Title: Serum metabolites in ankylosing spondylitis patients and healthy adults by negative-mode LC-MS

Serum from adults with ankylosing spondylitis and from healthy adults was extracted with acetonitrile–methanol and profiled by untargeted reversed-phase liquid chromatography–mass spectrometry in negative ionisation mode. Ankylosing spondylitis is a chronic inflammatory arthritis that mainly affects the spine and sacroiliac joints and usually begins in young adulthood.

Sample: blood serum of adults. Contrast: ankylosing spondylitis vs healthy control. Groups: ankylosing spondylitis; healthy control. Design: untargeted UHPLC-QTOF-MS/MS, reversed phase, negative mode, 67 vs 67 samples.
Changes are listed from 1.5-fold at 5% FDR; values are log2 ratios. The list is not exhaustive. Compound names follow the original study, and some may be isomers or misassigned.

Of 6 compounds tested, 1 was higher and 1 lower in “ankylosing spondylitis” than in “healthy control”.

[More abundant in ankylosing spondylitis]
Metabolite	Log2 fold change
Threonic acid	+0.8

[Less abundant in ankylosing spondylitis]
Metabolite	Log2 fold change
Arachidonic acid	-0.8

Threonic acid, a breakdown product of ascorbate (vitamin C), is higher in patients. Arachidonic acid, the omega-6 fatty acid from which prostaglandins and leukotrienes are made, is lower. Differences between patients and controls may partly reflect diet.